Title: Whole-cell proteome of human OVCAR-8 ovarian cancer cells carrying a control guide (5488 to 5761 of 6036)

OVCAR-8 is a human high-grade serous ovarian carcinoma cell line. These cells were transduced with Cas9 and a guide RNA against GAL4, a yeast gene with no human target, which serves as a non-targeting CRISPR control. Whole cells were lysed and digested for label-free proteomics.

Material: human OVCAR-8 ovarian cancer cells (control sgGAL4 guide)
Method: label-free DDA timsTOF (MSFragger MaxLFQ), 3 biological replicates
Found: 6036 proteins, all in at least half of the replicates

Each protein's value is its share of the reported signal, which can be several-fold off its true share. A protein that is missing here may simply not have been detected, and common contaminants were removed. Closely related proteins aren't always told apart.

5488. ZNF512 [Q96ME7] | 17 ppm
5489. SPANXB1 [Q9NS25] | 17 ppm
5490. PKN3 [Q6P5Z2] | 17 ppm, seen in 2 of 3
5491. TENT4B [Q8NDF8] | 17 ppm
5492. RAD9A [Q99638] | 17 ppm
5493. LIMS3 [P0CW19] | 17 ppm
5494. NANP [Q8TBE9] | 17 ppm
5495. PTPRA [P18433] | 17 ppm
5496. STAP2 [Q9UGK3] | 17 ppm
5497. HPS3 [Q969F9] | 17 ppm
5498. PUS3 [Q9BZE2] | 17 ppm
5499. AFTPH [Q6ULP2] | 17 ppm
5500. ISG20 [Q96AZ6] | 17 ppm
5501. MLLT10 [P55197] | 17 ppm
5502. TRIM26 [Q12899] | 17 ppm
5503. DDHD1 [Q8NEL9] | 17 ppm
5504. EIF2AK4 [Q9P2K8] | 17 ppm
5505. ABCC4 [O15439] | 17 ppm
5506. CEP44 [Q9C0F1] | 16 ppm
5507. EAPP [Q56P03] | 16 ppm
5508. MAGI3 [Q5TCQ9] | 16 ppm
5509. INPP5K [Q9BT40] | 16 ppm
5510. NOL8 [Q76FK4] | 16 ppm
5511. S100A4 [P26447] | 16 ppm
5512. UBB [P0CG47] | 16 ppm
5513. GTPBP3 [Q969Y2] | 16 ppm
5514. GALNT14 [Q96FL9] | 16 ppm
5515. HLCS [P50747] | 16 ppm
5516. C1GALT1 [Q9NS00] | 16 ppm
5517. RGPD1 [P0DJD0] | 16 ppm, seen in 2 of 3
5518. ZNF687 [Q8N1G0] | 16 ppm
5519. FECH [P22830] | 16 ppm
5520. EDRF1 [Q3B7T1] | 16 ppm
5521. SYNRG [Q9UMZ2] | 16 ppm
5522. MT1E [P04732] | 16 ppm
5523. ZNF106 [Q9H2Y7] | 16 ppm
5524. UIMC1 [Q96RL1] | 16 ppm
5525. CD68 [P34810] | 16 ppm
5526. DIS3L [Q8TF46] | 16 ppm
5527. ALKBH3 [Q96Q83] | 16 ppm, seen in 2 of 3
5528. CCP110 [O43303] | 16 ppm
5529. PBX3 [P40426] | 16 ppm, seen in 2 of 3
5530. SNX30 [Q5VWJ9] | 16 ppm
5531. MAPK12 [P53778] | 16 ppm
5532. BLOC1S2 [Q6QNY1] | 16 ppm
5533. CDK8 [P49336] | 16 ppm
5534. DTNB [O60941] | 16 ppm, seen in 2 of 3
5535. TNRC6B [Q9UPQ9] | 16 ppm
5536. SFXN4 [Q6P4A7] | 16 ppm
5537. DYNLL2 [Q96FJ2] | 16 ppm
5538. PRR12 [Q9ULL5] | 16 ppm, seen in 2 of 3
5539. ZNF330 [Q9Y3S2] | 16 ppm
5540. ZNF699 [Q32M78] | 16 ppm
5541. GLS2 [Q9UI32] | 16 ppm
5542. AFF4 [Q9UHB7] | 16 ppm
5543. FBXW11 [Q9UKB1] | 16 ppm
5544. THTPA [Q9BU02] | 16 ppm
5545. PLA2G15 [Q8NCC3] | 16 ppm
5546. BBX [Q8WY36] | 16 ppm
5547. VPS39 [Q96JC1] | 16 ppm
5548. MED20 [Q9H944] | 16 ppm
5549. IFT46 [Q9NQC8] | 16 ppm
5550. TAF1 [P21675] | 16 ppm
5551. PDCD7 [Q8N8D1] | 16 ppm
5552. RFX1 [P22670] | 16 ppm
5553. TMEM115 [Q12893] | 16 ppm
5554. WRN [Q14191] | 16 ppm
5555. MBD1 [Q9UIS9] | 16 ppm
5556. KCTD5 [Q9NXV2] | 16 ppm
5557. TAF6L [Q9Y6J9] | 16 ppm
5558. CASTOR2 [A6NHX0] | 16 ppm, seen in 2 of 3
5559. WDCP [Q9H6R7] | 16 ppm
5560. HAUS4 [Q9H6D7] | 16 ppm
5561. TIMM10B [Q9Y5J6] | 16 ppm
5562. TRIT1 [Q9H3H1] | 16 ppm
5563. DOP1B [Q9Y3R5] | 16 ppm
5564. REEP3 [Q6NUK4] | 16 ppm
5565. ARMC10 [Q8N2F6] | 16 ppm
5566. CDCA5 [Q96FF9] | 16 ppm
5567. LETMD1 [Q6P1Q0] | 16 ppm
5568. HLA-E [P13747] | 16 ppm
5569. PPIP5K1 [Q6PFW1] | 16 ppm
5570. RIOK2 [Q9BVS4] | 16 ppm
5571. HYCC1 [Q9BYI3] | 16 ppm
5572. PMS1 [P54277] | 16 ppm
5573. DHRS11 [Q6UWP2] | 16 ppm, seen in 2 of 3
5574. PUSL1 [Q8N0Z8] | 16 ppm
5575. TMEM201 [Q5SNT2] | 16 ppm
5576. OXTR [P30559] | 16 ppm, seen in 2 of 3
5577. MAZ [P56270] | 16 ppm
5578. LGALS8 [O00214] | 16 ppm
5579. CTIF [O43310] | 16 ppm
5580. SRPK2 [P78362] | 15 ppm
5581. ORC4 [O43929] | 15 ppm
5582. XPO6 [Q96QU8] | 15 ppm
5583. IFIT1 [P09914] | 15 ppm
5584. MITD1 [Q8WV92] | 15 ppm
5585. ZNF24 [P17028] | 15 ppm
5586. PRPF39 [Q86UA1] | 15 ppm
5587. CASKIN2 [Q8WXE0] | 15 ppm, seen in 2 of 3
5588. ZNF787 [Q6DD87] | 15 ppm
5589. AKAP11 [Q9UKA4] | 15 ppm
5590. LRRC8D [Q7L1W4] | 15 ppm
5591. GLIPR2 [Q9H4G4] | 15 ppm
5592. MAP3K4 [Q9Y6R4] | 15 ppm
5593. CASP1 [P29466] | 15 ppm, seen in 2 of 3
5594. HABP4 [Q5JVS0] | 15 ppm
5595. LMF1 [Q96S06] | 15 ppm
5596. ZFP82 [Q8N141] | 15 ppm
5597. HPS6 [Q86YV9] | 15 ppm
5598. MSL1 [Q68DK7] | 15 ppm, seen in 2 of 3
5599. SDC2 [P34741] | 15 ppm
5600. NEMP1 [O14524] | 15 ppm
5601. PTPRS [Q13332] | 15 ppm
5602. E2F4 [Q16254] | 15 ppm
5603. NCOA2 [Q15596] | 15 ppm
5604. C18orf21 [Q32NC0] | 15 ppm
5605. PAPOLG [Q9BWT3] | 15 ppm
5606. WWP2 [O00308] | 15 ppm, seen in 2 of 3
5607. SUPT20H [Q8NEM7] | 15 ppm
5608. MRM1 [Q6IN84] | 15 ppm
5609. AKTIP [Q9H8T0] | 15 ppm
5610. SVIL [O95425] | 15 ppm
5611. SLC25A40 [Q8TBP6] | 15 ppm
5612. TUBB8 [Q3ZCM7] | 15 ppm, seen in 2 of 3
5613. TANC1 [Q9C0D5] | 15 ppm
5614. RNF31 [Q96EP0] | 15 ppm
5615. GLCE [O94923] | 15 ppm
5616. MMS22L [Q6ZRQ5] | 15 ppm
5617. PRKD2 [Q9BZL6] | 15 ppm
5618. TRIM38 [O00635] | 15 ppm
5619. MLX [Q9UH92] | 15 ppm, seen in 2 of 3
5620. USP54 [Q70EL1] | 15 ppm
5621. TRAFD1 [O14545] | 15 ppm, seen in 2 of 3
5622. PDSS2 [Q86YH6] | 15 ppm
5623. SPIRE1 [Q08AE8] | 15 ppm, seen in 2 of 3
5624. CBLL1 [Q75N03] | 15 ppm
5625. AP1G2 [O75843] | 15 ppm
5626. NCOA6 [Q14686] | 15 ppm
5627. PCYOX1L [Q8NBM8] | 15 ppm
5628. TDRD7 [Q8NHU6] | 15 ppm
5629. C5orf24 [Q7Z6I8] | 15 ppm
5630. TMEM9B [Q9NQ34] | 15 ppm
5631. LRCH4 [O75427] | 15 ppm
5632. ZNF184 [Q99676] | 15 ppm
5633. UNC13B [O14795] | 15 ppm
5634. PRKAG2 [Q9UGJ0] | 15 ppm
5635. TTPAL [Q9BTX7] | 15 ppm
5636. EEF2K [O00418] | 15 ppm, seen in 2 of 3
5637. SLC25A32 [Q9H2D1] | 15 ppm
5638. RBM23 [Q86U06] | 15 ppm
5639. SACS [Q9NZJ4] | 15 ppm
5640. GTPBP6 [O43824] | 15 ppm
5641. TBP [P20226] | 15 ppm
5642. C2orf76 [Q3KRA6] | 14 ppm
5643. HOOK1 [Q9UJC3] | 14 ppm
5644. HSD17B7 [P56937] | 14 ppm, seen in 2 of 3
5645. ELOA [Q14241] | 14 ppm
5646. CCDC97 [Q96F63] | 14 ppm
5647. SLC1A4 [P43007] | 14 ppm
5648. NEK6 [Q9HC98] | 14 ppm
5649. EPG5 [Q9HCE0] | 14 ppm
5650. TANGO6 [Q9C0B7] | 14 ppm
5651. MB21D2 [Q8IYB1] | 14 ppm
5652. GTSE1 [Q9NYZ3] | 14 ppm, seen in 2 of 3
5653. CHML [P26374] | 14 ppm
5654. ZGPAT [Q8N5A5] | 14 ppm
5655. ALAS1 [P13196] | 14 ppm
5656. KDELR1 [P24390] | 14 ppm, seen in 2 of 3
5657. SUPT7L [O94864] | 14 ppm
5658. GATAD1 [Q8WUU5] | 14 ppm, seen in 2 of 3
5659. AP3M2 [P53677] | 14 ppm
5660. ACAP2 [Q15057] | 14 ppm
5661. RIC8B [Q9NVN3] | 14 ppm, seen in 2 of 3
5662. NCOA4 [Q13772] | 14 ppm
5663. ING5 [Q8WYH8] | 14 ppm
5664. NDUFC1 [O43677] | 14 ppm
5665. NRBP2 [Q9NSY0] | 14 ppm
5666. POLR3F [Q9H1D9] | 14 ppm
5667. OSBPL1A [Q9BXW6] | 14 ppm
5668. CIR1 [Q86X95] | 14 ppm, seen in 2 of 3
5669. RNF14 [Q9UBS8] | 14 ppm
5670. FPGT [O14772] | 14 ppm, seen in 2 of 3
5671. STARD3NL [O95772] | 14 ppm
5672. MAP1A [P78559] | 14 ppm
5673. MRM2 [Q9UI43] | 14 ppm
5674. RAB3IP [Q96QF0] | 14 ppm
5675. PPP2R5A [Q15172] | 14 ppm
5676. PPP1R12C [Q9BZL4] | 14 ppm
5677. TUBE1 [Q9UJT0] | 14 ppm, seen in 2 of 3
5678. SRCAP [Q6ZRS2] | 14 ppm
5679. PTPN13 [Q12923] | 14 ppm
5680. PHF2 [O75151] | 14 ppm
5681. MAGED1 [Q9Y5V3] | 14 ppm
5682. ZNFX1 [Q9P2E3] | 14 ppm
5683. ARG2 [P78540] | 14 ppm, seen in 2 of 3
5684. DCAF6 [Q58WW2] | 14 ppm
5685. AP5B1 [Q2VPB7] | 14 ppm
5686. CENPK [Q9BS16] | 14 ppm, seen in 2 of 3
5687. BORCS7 [Q96B45] | 14 ppm, seen in 2 of 3
5688. CYTH3 [O43739] | 14 ppm, seen in 2 of 3
5689. UACA [Q9BZF9] | 14 ppm
5690. TAX1BP1 [Q86VP1] | 14 ppm, seen in 2 of 3
5691. FAM169A [Q9Y6X4] | 14 ppm
5692. PTAR1 [Q7Z6K3] | 14 ppm, seen in 2 of 3
5693. TFE3 [P19532] | 14 ppm
5694. ITPR2 [Q14571] | 14 ppm
5695. BLOC1S4 [Q9NUP1] | 14 ppm
5696. TUSC2 [O75896] | 14 ppm, seen in 2 of 3
5697. MTMR10 [Q9NXD2] | 14 ppm, seen in 2 of 3
5698. GK [P32189] | 14 ppm
5699. PATZ1 [Q9HBE1] | 14 ppm
5700. LTBR [P36941] | 14 ppm
5701. PDLIM2 [Q96JY6] | 14 ppm, seen in 2 of 3
5702. GTF2H2 [Q13888] | 14 ppm
5703. UBN2 [Q6ZU65] | 14 ppm, seen in 2 of 3
5704. ZNF428 [Q96B54] | 14 ppm, seen in 2 of 3
5705. LONP2 [Q86WA8] | 14 ppm
5706. SIN3B [O75182] | 13 ppm
5707. CNST [Q6PJW8] | 13 ppm
5708. PTGR2 [Q8N8N7] | 13 ppm, seen in 2 of 3
5709. CNTLN [Q9NXG0] | 13 ppm, seen in 2 of 3
5710. SDSL [Q96GA7] | 13 ppm, seen in 2 of 3
5711. SP1 [P08047] | 13 ppm
5712. POTEKP [Q9BYX7] | 13 ppm
5713. ATP11A [P98196] | 13 ppm
5714. ALG11 [Q2TAA5] | 13 ppm
5715. DIP2A [Q14689] | 13 ppm
5716. CIZ1 [Q9ULV3] | 13 ppm
5717. TRMT13 [Q9NUP7] | 13 ppm, seen in 2 of 3
5718. RAB43 [Q86YS6] | 13 ppm
5719. ILRUN [Q9H6K1] | 13 ppm
5720. TOR4A [Q9NXH8] | 13 ppm
5721. TRAPPC2L [Q9UL33] | 13 ppm, seen in 2 of 3
5722. CCNE1 [P24864] | 13 ppm
5723. VMA22 [Q96NT0] | 13 ppm, seen in 2 of 3
5724. RPUSD3 [Q6P087] | 13 ppm, seen in 2 of 3
5725. RFX5 [P48382] | 13 ppm
5726. AP5Z1 [O43299] | 13 ppm
5727. LIPE [Q05469] | 13 ppm, seen in 2 of 3
5728. TMEM132A [Q24JP5] | 13 ppm, seen in 2 of 3
5729. SOS1 [Q07889] | 13 ppm
5730. MTCL3 [Q5TF21] | 13 ppm
5731. ZNF121 [P58317] | 13 ppm
5732. EMSY [Q7Z589] | 13 ppm
5733. CDCA8 [Q53HL2] | 13 ppm
5734. GSKIP [Q9P0R6] | 13 ppm, seen in 2 of 3
5735. TRIM21 [P19474] | 13 ppm
5736. KDM2A [Q9Y2K7] | 13 ppm
5737. TNFAIP3 [P21580] | 13 ppm
5738. MOCS3 [O95396] | 13 ppm, seen in 2 of 3
5739. OXLD1 [Q5BKU9] | 13 ppm
5740. SETD1A [O15047] | 13 ppm
5741. SIK3 [Q9Y2K2] | 13 ppm, seen in 2 of 3
5742. N4BP2 [Q86UW6] | 13 ppm
5743. MTMR12 [Q9C0I1] | 13 ppm
5744. MED18 [Q9BUE0] | 13 ppm
5745. TAF8 [Q7Z7C8] | 13 ppm
5746. GM2A [P17900] | 13 ppm, seen in 2 of 3
5747. OGFOD2 [Q6N063] | 13 ppm, seen in 2 of 3
5748. ARID3A [Q99856] | 13 ppm
5749. CLCN7 [P51798] | 13 ppm, seen in 2 of 3
5750. RANGRF [Q9HD47] | 13 ppm
5751. RPS6KA4 [O75676] | 13 ppm
5752. NIPA1 [Q7RTP0] | 13 ppm, seen in 2 of 3
5753. TLE3 [Q04726] | 13 ppm, seen in 2 of 3
5754. PHYKPL [Q8IUZ5] | 13 ppm, seen in 2 of 3
5755. PEAK1 [Q9H792] | 12 ppm
5756. RNF149 [Q8NC42] | 12 ppm
5757. VHL [P40337] | 12 ppm
5758. RNF170 [Q96K19] | 12 ppm
5759. SLC35B1 [P78383] | 12 ppm
5760. OGFOD3 [Q6PK18] | 12 ppm
5761. CGREF1 [Q99674] | 12 ppm